## HexCer 18:0;O3/24:0;O

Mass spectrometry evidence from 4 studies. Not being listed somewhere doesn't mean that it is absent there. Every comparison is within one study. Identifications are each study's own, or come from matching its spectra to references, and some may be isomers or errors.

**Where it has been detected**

  skeletal muscle (Danio rerio) [1 study]
  dorsolateral prefrontal cortex (Homo sapiens) [1 study]
  feces (Mus musculus) [1 study]
  kidney (Mus musculus) [1 study]
  small intestine (Mus musculus) [1 study]
  hippocampus (Rattus norvegicus) [1 study]